Title: COLGALT1 Procollagen galactosyltransferase 1, Homo sapiens [Q8NBJ5] (entries 1 to 263 of 1053)

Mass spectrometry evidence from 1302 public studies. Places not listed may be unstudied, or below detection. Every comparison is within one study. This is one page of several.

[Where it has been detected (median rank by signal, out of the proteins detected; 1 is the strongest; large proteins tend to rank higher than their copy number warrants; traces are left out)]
* decidua; rank 89 of 1900 (1 study)
* intestinal organoid monolayers (Homo sapiens with microbial community); rank 160 of 6300 (1 study)
* RH36 cells; rank 160 of 4300 (1 study)
* RD cells (Homo sapiens with Enterovirus A71); rank 120 of 2600 (1 study)
* pancreatic stroma; rank 110 of 2000 (1 study)
* iPSC-derived cardioids; rank 180 of 4600 (1 study)
* OMM2.3 cells; rank 160 of 3300 (1 study)
* OKF6/TERT1 cells; rank 200 of 4100 (1 study)
* iPSC-derived endothelial cells; rank 270 of 6700 (1 study)
* HBLAK cells; rank 170 of 2400 (1 study)
* cultured adipocytes; rank 270 of 6000 (1 study)
* bone marrow-derived mesenchymal stromal cells; rank 93 of 650 (1 study)
* N/TERT-1 keratinocytes; rank 310 of 6900 (1 study)
* lentoid bodies; rank 380 of 8700 (1 study)
* placenta barrier model; rank 340 of 7000 (1 study)
* UPMM3 cells; rank 240 of 3200 (1 study)
* osteoblasts; rank 360 of 7100 (1 study)
* pleura; rank 340 of 5500 (1 study)
* HFFF2 cells (Homo sapiens with Human betaherpesvirus 5); rank 380 of 6800 (1 study)
* NCH82 cells; rank 240 of 2600 (1 study)
* Flp-In T-REx 293 cells; rank 440 of 8300 (1 study)
* liver sinusoidal endothelial cells; rank 400 of 6800 (1 study)
* SF188 cells; rank 260 of 2800 (1 study)
* choroid plexus organoids; rank 420 of 6300 (1 study)
* tumor-associated macrophages; rank 370 of 4700 (2 studies, 340 to 390)
* proximal tubular epithelial cells; rank 430 of 6400 (1 study)
* osteosarcoma cells; rank 450 of 7100 (1 study)
* GSC456 glioblastoma stem cells; rank 450 of 7000 (1 study)
* bladder cancer cell lines; rank 380 of 4900 (1 study)
* UPMM2 cells; rank 300 of 3000 (1 study)
* cardiac endothelial cells; rank 520 of 8400 (1 study)
* cholangiocytes; rank 490 of 7500 (1 study)
* SK-MEL-28 cells; rank 480 of 7000 (2 studies, 380 to 580)
* pericytes; rank 460 of 6500 (1 study)
* hepatic stellate cells; rank 470 of 6400 (1 study)
* brain microvascular endothelial cells; rank 410 of 4900 (5 studies, 350 to 960)
* MD55A3 cells; rank 520 of 7700 (1 study)
* valve interstitial cells; rank 520 of 7600 (1 study)
* mammary epithelial and breast cancer cell lines; rank 390 of 4300 (1 study)
* blood outgrowth endothelial cells; rank 540 of 8300 (1 study)
* 1321N1 cells; rank 620 of 11000 (1 study)
* mesangial cells; rank 500 of 6800 (1 study)
* patient-derived glioblastoma cells; rank 390 of 4100 (1 study)
* fibroblasts (Homo sapiens with Human betaherpesvirus 5); rank 510 of 6900 (1 study)
* MFM223 and MDA-MB-231 cells; rank 510 of 6900 (1 study)
* iPSC-derived macrophages; rank 410 of 4500 (4 studies, 360 to 460)
* iPSC-derived microglia; rank 510 of 6500 (3 studies, 420 to 570)
* BPH1 cells; rank 250 of 1600 (1 study)
* Hs 578T cells; rank 480 of 5600 (2 studies, 280 to 670)
* glioblastoma cells; rank 510 of 6400 (5 studies, 300 to 870)
* U1 cells (Homo sapiens with Human immunodeficiency virus 1); rank 520 of 6400 (1 study)
* WI-38 cells; rank 320 of 2500 (1 study)
* myospheres; rank 320 of 2500 (1 study)
* liver endothelial cells; rank 600 of 8400 (1 study)
* A375R cells; rank 500 of 5600 (1 study)
* BT-549 cells; rank 510 of 5900 (4 studies, 400 to 550)
* kidney tubular epithelial cells; rank 650 of 9200 (1 study)
* HFFF2 cells; rank 550 of 6700 (1 study)
* monocytes (Homo sapiens with Zika virus); rank 360 of 2800 (1 study)
* pericytes (Homo sapiens with Human immunodeficiency virus 1 with Severe acute respiratory syndrome coronavirus 2); rank 550 of 6500 (1 study)
* skin tumor; rank 560 of 6500 (1 study)
* THP-1 cells (Homo sapiens with Semliki Forest virus); rank 490 of 4900 (1 study)
* OV231 cells; rank 600 of 7200 (1 study)
* AC16 cells; rank 570 of 6500 (2 studies, 560 to 580)
* NCI-H23 cells; rank 520 of 5400 (2 studies, 340 to 710)
* CuFi-5 cells; rank 430 of 3700 (1 study)
* MO3.13 cells; rank 290 of 1700 (3 studies, 180 to 480)
* iPSC-derived astrocytes (Homo sapiens with JC polyomavirus); rank 630 of 7600 (1 study)
* PEO1 cells; rank 570 of 6300 (1 study)
* SaOS-2 cells; rank 530 of 5400 (2 studies)
* THP-1 macrophages (Homo sapiens with Vaccinia virus); rank 620 of 7200 (1 study)
* MV4-11 cells; rank 580 of 6300 (6 studies, 220 to 750)
* macrophages; rank 450 of 3600 (2 studies, 300 to 590)
* HMC3 cells; rank 670 of 8100 (2 studies, 590 to 740)
* SUM159PT cells; rank 550 of 5600 (6 studies, 320 to 860)
* pericytes (Homo sapiens with Severe acute respiratory syndrome coronavirus 2); rank 600 of 6500 (1 study)
* DKFZ-BT66 cells; rank 570 of 5700 (1 study)
* tumor pericytes; rank 560 of 5600 (1 study)
* lung endothelial cells; rank 700 of 8500 (1 study)
* TEX cells; rank 620 of 6800 (1 study)
* mesenchymal stem cells; rank 530 of 4800 (4 studies, 310 to 940)
* aortic smooth muscle cells; rank 560 of 5300 (1 study)
* SK-MEL-239 cells; rank 530 of 4700 (1 study)
* giant cell tumor of bone cells; rank 650 of 7000 (1 study)
* microglia; rank 660 of 7200 (1 study)
* OECM-1 cells; rank 640 of 6700 (1 study)
* EA.hy926 cells; rank 700 of 7900 (2 studies, 580 to 820)
* RD cells; rank 700 of 7700 (2 studies, 370 to 1000)
* monocyte-derived macrophages; rank 500 of 3900 (10 studies, middle half 330 to 530)
* H4 cells; rank 570 of 5100 (1 study)
* fibroblasts (Homo sapiens with Murine respirovirus); rank 690 of 7300 (1 study)
* endothelial colony forming cells; rank 740 of 8300 (1 study)
* cardiac fibroblasts; rank 460 of 3200 (2 studies, 370 to 550)
* bone marrow mesenchymal stem cells; rank 520 of 4000 (3 studies, 350 to 990)
* kidney endothelial cells; rank 760 of 8500 (1 study)
* EOL-1 cells; rank 640 of 5900 (1 study)
* U937 cells; rank 610 of 5400 (6 studies, 250 to 760)
* 3D bone model; rank 490 of 3300 (1 study)
* articular chondrocytes; rank 720 of 7200 (1 study)
* VM-Cub-1 cells; rank 420 of 2400 (1 study)
* fibroblasts (Homo sapiens with human cytomegalovirus); rank 690 of 6600 (1 study)
* fibroblasts; rank 650 of 5700 (6 studies, 380 to 1000)
* lung adenocarcinoma cells; rank 730 of 7100 (2 studies, 530 to 930)
* LPS141 cells; rank 710 of 6600 (1 study)
* MOLM-13 cells; rank 610 of 4800 (4 studies, 180 to 2000)
* NCI-H1568 cells; rank 740 of 7200 (1 study)
* aortic endothelial cells; rank 690 of 6100 (2 studies, 400 to 980)
* HFE145 cells; rank 430 of 2400 (1 study)
* HUVEC; rank 690 of 6000 (7 studies, 440 to 1300)
* IGROV1 cells; rank 640 of 5200 (1 study)
* NCI-H660 cells; rank 870 of 9500 (1 study)
* HFF-1 cells (Homo sapiens with Human betaherpesvirus 5); rank 640 of 5100 (1 study)
* temporal artery; rank 580 of 4200 (1 study)
* DKFZ-BT40 cells; rank 680 of 5600 (1 study)
* MM6 cells; rank 700 of 5900 (1 study)
* SW1710 cells; rank 450 of 2500 (1 study)
* HSMM-C3 cells; rank 580 of 4100 (1 study)
* HPNE cells; rank 640 of 4900 (1 study)
* Mono-Mac-6 cells; rank 710 of 6000 (1 study)
* HK-2 cells (Homo sapiens with Severe acute respiratory syndrome coronavirus 2); rank 610 of 4300 (1 study)
* PLB-985 cells; rank 710 of 5900 (1 study)
* SNU-423 cells; rank 770 of 6600 (1 study)
* 92-1 cells; rank 510 of 2900 (1 study)
* limbal epithelial stem cells; rank 610 of 4100 (1 study)
* Flp-In 293 cells; rank 840 of 7700 (1 study)
* synovial membrane; rank 800 of 7000 (1 study)
* VL-17A cells; rank 750 of 6100 (1 study)
* MRC-5 cells (Homo sapiens with Simian adenovirus Y25 with Severe acute respiratory syndrome coronavirus 2); rank 740 of 5900 (1 study)
* THP-1 cells; rank 640 of 4400 (20 studies, middle half 410 to 770)
* NCI-H1975 cells; rank 720 of 5500 (2 studies, 630 to 810)
* 1BR3-hTERT cells; rank 840 of 7400 (1 study)
* TIG-3 cells; rank 800 of 6700 (1 study)
* U251 cells; rank 730 of 5400 (3 studies, 450 to 880)
* Tig120 fibroblasts; rank 580 of 3500 (1 study)
* AML blasts; rank 750 of 5800 (2 studies, 570 to 930)
* brain endothelial cells; rank 920 of 8500 (1 study)
* brainstem organoids; rank 540 of 3000 (1 study)
* HEK293 Flp-In cells; rank 910 of 8400 (1 study)
* HL-60 cells; rank 680 of 4600 (6 studies, 310 to 2000)
* Huh7 cells (Homo sapiens with SARS coronavirus); rank 810 of 6500 (1 study)
* cervical squamous cell carcinoma cells; rank 800 of 6300 (1 study)
* MEL202 R625G-DEG cells; rank 900 of 7900 (1 study)
* dermal fibroblasts; rank 740 of 5300 (10 studies, middle half 640 to 1100)
* induced hepatocytes; rank 780 of 5900 (1 study)
* AC16 cells (Homo sapiens with Severe acute respiratory syndrome coronavirus 2); rank 680 of 4400 (1 study)
* neural stem cells; rank 940 of 8400 (2 studies, 720 to 1200)
* bone marrow stromal stem cells; rank 630 of 3700 (1 study)
* HFFF-TERT fibroblasts (Homo sapiens with Human betaherpesvirus 5); rank 870 of 7000 (2 studies, 650 to 1100)
* cancer-associated fibroblasts; rank 850 of 6700 (2 studies, 280 to 1400)
* N/TERT keratinocytes; rank 720 of 4700 (1 study)
* low-grade serous ovarian cancer cells; rank 610 of 3400 (1 study)
* A-498 cells; rank 770 of 5300 (2 studies, 630 to 920)
* MKN45 cells; rank 520 of 2400 (1 study)
* QBI-293 cells; rank 880 of 7000 (1 study)
* amniotic fluid cells; rank 550 of 2700 (1 study)
* MelJuSo cells; rank 750 of 5000 (2 studies, 710 to 800)
* SNU-C5 cells (Homo sapiens with Escherichia coli); rank 1000 of 9100 (1 study)
* iPSC-derived astrocytes; rank 880 of 6800 (4 studies, 540 to 1300)
* endothelial cells; rank 550 of 2700 (2 studies, 540 to 550)
* cultured cancer cells; rank 970 of 8300 (1 study)
* THP-1 macrophages; rank 670 of 4000 (10 studies, middle half 540 to 850)
* A375 cells; rank 810 of 5800 (15 studies, middle half 570 to 1100)
* hTERT-BJ-5ta fibroblasts; rank 520 of 2300 (1 study)
* gastric cancer cell lines; rank 940 of 7500 (1 study)
* SCC-25 cells; rank 620 of 3300 (1 study)
* NCI-H838 cells; rank 610 of 3100 (1 study)
* MDA-MB-435 cells; rank 490 of 2000 (1 study)
* myotubes; rank 550 of 2500 (3 studies, 510 to 1500)
* Burkitt lymphoma tumor; rank 760 of 4900 (1 study)
* HFFF-TERT fibroblasts (Homo sapiens with human cytomegalovirus); rank 830 of 5800 (1 study)
* ML-2 cells; rank 840 of 5800 (1 study)
* HFFF-TERT fibroblasts; rank 910 of 6900 (2 studies, 830 to 1000)
* astrocytes (Homo sapiens with Human immunodeficiency virus 1 with Severe acute respiratory syndrome coronavirus 2); rank 820 of 5600 (1 study)
* epithelium overlying fibroblastic foci; rank 550 of 2500 (1 study)
* PNT1A cells; rank 800 of 5300 (1 study)
* KG-1a cells; rank 860 of 6000 (1 study)
* T24 cells; rank 730 of 4400 (4 studies, 440 to 1100)
* astrocytes (Homo sapiens with Severe acute respiratory syndrome coronavirus 2); rank 830 of 5600 (1 study)
* HCCLM3 cells; rank 850 of 5800 (1 study)
* Huh7 cells (Homo sapiens with MERS coronavirus); rank 920 of 6900 (1 study)
* Ewing sarcoma cells; rank 960 of 7300 (1 study)
* DAOY cells; rank 860 of 5900 (2 studies)
* dermal lymphatic endothelial cells; rank 760 of 4600 (1 study)
* MIA PaCa-2 cells; rank 810 of 5200 (11 studies, middle half 730 to 890)
* RCC4 cells; rank 900 of 6300 (1 study)
* UT-7 cells; rank 870 of 5900 (1 study)
* OCI-AML2 cells; rank 820 of 5200 (2 studies, 620 to 1000)
* HFFF-TERT fibroblasts (Homo sapiens with Vaccinia virus); rank 950 of 6900 (2 studies, 790 to 1100)
* hCMEC/D3 cells; rank 850 of 5500 (2 studies, 580 to 1100)
* Kasumi-1 cells; rank 770 of 4500 (3 studies, 640 to 870)
* GAMG cells; rank 960 of 7000 (2 studies, 850 to 1100)
* SNU-C5 cells; rank 1000 of 8000 (1 study)
* HGEK-16 gingival keratinocytes (Homo sapiens with Aggregatibacter aphrophilus); rank 660 of 3300 (1 study)
* 1411H cells; rank 520 of 2100 (1 study)
* melanoma; rank 990 of 7300 (3 studies, 780 to 1600)
* IMR-90 cells; rank 1000 of 7500 (1 study)
* luminal progenitor cells; rank 880 of 5800 (1 study)
* OCI cells; rank 620 of 2900 (1 study)
* umbilical vein endothelial cells; rank 740 of 4100 (6 studies, 450 to 1100)
* C-28/I2 cells; rank 720 of 3800 (1 study)
* CHLA-266 cells; rank 610 of 2700 (1 study)
* granulosa cells; rank 740 of 4000 (4 studies, 570 to 850)
* prostate cancer cells; rank 980 of 7100 (3 studies, 400 to 1000)
* MRC-5 cells; rank 800 of 4700 (2 studies, 760 to 860)
* OVSAHO cells; rank 830 of 5000 (1 study)
* NUGC-4 cells; rank 570 of 2300 (1 study)
* adipose-derived stem cells; rank 650 of 3100 (1 study)
* olfactory neuroepithelial cells; rank 640 of 2900 (1 study)
* PL-21 cells; rank 900 of 5700 (1 study)
* BxPC-3 cells; rank 680 of 3300 (3 studies, 680 to 1400)
* tumor; rank 940 of 6200 (1 study)
* bronchoalveolar lavage fluid; rank 810 of 4600 (1 study)
* dermal microvascular endothelial cells; rank 980 of 6700 (2 studies, 860 to 1100)
* cancer cell lines; rank 1000 of 6900 (2 studies, 600 to 1400)
* monocytes; rank 650 of 2900 (4 studies, 300 to 880)
* H441 cells; rank 1100 of 7600 (3 studies, 640 to 1200)
* KG-1 cells; rank 940 of 6000 (1 study)
* KM12SM cells; rank 990 of 6700 (1 study)
* PSN1 cells; rank 1200 of 8900 (1 study)
* glioblastoma stem cells; rank 660 of 2900 (2 studies, 360 to 960)
* trophoblast stem cells; rank 880 of 5200 (2 studies, 780 to 990)
* GP2d cells; rank 970 of 6200 (1 study)
* BJ fibroblasts; rank 610 of 2500 (1 study)
* bone marrow mesenchymal stromal cells; rank 860 of 4800 (2 studies, 710 to 1000)
* KM12C cells; rank 1000 of 6800 (1 study)
* iPSC-derived myoblasts; rank 940 of 5700 (1 study)
* HGEK-16 gingival keratinocytes (Homo sapiens with Aggregatibacter aphrophilus with Aggregatibacter actinomycetemcomitans); rank 720 of 3300 (1 study)
* SKM-1 cells; rank 960 of 6000 (1 study)
* lymphoma cell lines; rank 1200 of 9100 (1 study)
* HGEK-16 gingival keratinocytes (Homo sapiens with Aggregatibacter actinomycetemcomitans); rank 720 of 3300 (1 study)
* metastatic pancreatic ductal adenocarcinoma tumor; rank 1000 of 7000 (1 study)
* myoblasts (Homo sapiens with Zika virus); rank 720 of 3300 (1 study)
* myoblasts; rank 650 of 2700 (2 studies, 600 to 700)
* HGEK-16 gingival keratinocytes; rank 700 of 3100 (1 study)
* sonicate fluid; rank 660 of 2700 (1 study)
* astrocytes; rank 800 of 4000 (3 studies, 560 to 810)
* podocytes; rank 690 of 2900 (1 study)
* HepG2 cells; rank 980 of 5800 (21 studies, middle half 750 to 1300)
* bronchial epithelial cells (Homo sapiens with Severe acute respiratory syndrome-related coronavirus); rank 950 of 5400 (1 study)
* intracellular in epithelial cells (Pseudomonas aeruginosa with Homo sapiens); rank 840 of 4200 (1 study)
* UMRC-2 cells; rank 640 of 2400 (1 study)
* BT12 cells; rank 630 of 2400 (1 study)
* NCI-H1650 cells; rank 750 of 3300 (1 study)
* HUVEC-CS cells; rank 1000 of 5900 (1 study)
* Hep3B2.1-7 cells; rank 1100 of 6600 (1 study)
* circulating osteoprogenitor cells; rank 700 of 2900 (1 study)
* trophectoderm stem cells; rank 720 of 3000 (1 study)
* SK-N-BE(2) cells; rank 1100 of 6600 (2 studies, 930 to 1200)
* NB4 cells; rank 920 of 4900 (2 studies, 710 to 1100)
* bronchial epithelial cells (Homo sapiens with Severe acute respiratory syndrome coronavirus 2); rank 960 of 5400 (1 study)
* H226 cells; rank 740 of 3100 (1 study)
* PC-3 cells; rank 1000 of 5800 (10 studies, middle half 630 to 1600)
* pancreatic stellate cells; rank 680 of 2600 (2 studies, 650 to 710)
* U-87 MG cells; rank 960 of 5200 (4 studies, 810 to 1400)
* ARPE-19 cells; rank 1100 of 6600 (2 studies, 750 to 1400)
* vertebra bone marrow; rank 990 of 5400 (1 study)
* skull bone marrow; rank 890 of 4300 (1 study)
* MCF7 and T47D cells; rank 1200 of 7400 (1 study)
* keratinocytes; rank 860 of 4100 (6 studies, 500 to 1500)
* A2780 cells; rank 1200 of 7300 (3 studies, 850 to 1300)
* carotid atherosclerotic plaque; rank 910 of 4400 (1 study)
* EGI-1 cells; rank 1000 of 5800 (1 study)
* BJ-5ta cells; rank 1100 of 6400 (1 study)